**Oryza sativa Os07g0662500 (Elongation factor 1-beta)**

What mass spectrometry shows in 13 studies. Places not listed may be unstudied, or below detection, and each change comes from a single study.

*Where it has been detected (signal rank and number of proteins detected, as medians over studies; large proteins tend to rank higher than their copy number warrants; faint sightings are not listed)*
- cultured cells | #44 of 1900 (1 study)
- shoot (Oryza sativa with Rhizoctonia solani) | #88 of 4300 (1 study)
- shoot | #96 of 4300 (1 study)
- seed | #170 of 6000 (1 study)
- seedling | #160 of 4200 (1 study)
- leaf | #210 of 4500 (8 studies, middle half 150 to 530)
- leaf (Oryza sativa with Schizotetranychus oryzae) | #120 of 510 (1 study)
- anther | #360 of 1700 (1 study)
- leaf (Oryza sativa with Magnaporthe oryzae) | #470 of 2300 (1 study)

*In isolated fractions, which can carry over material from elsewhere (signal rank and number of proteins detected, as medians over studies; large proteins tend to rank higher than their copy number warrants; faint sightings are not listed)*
- mature grain, starch granules | #52 of 1200 (1 study)
- shoot, extracellular vesicles | #200 of 3900 (1 study)
- shoot, extracellular vesicles (Oryza sativa with Rhizoctonia solani) | #190 of 3300 (1 study)

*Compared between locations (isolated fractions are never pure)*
- Oryza sativa | seed vs leaf | 2.6-fold higher (n=3)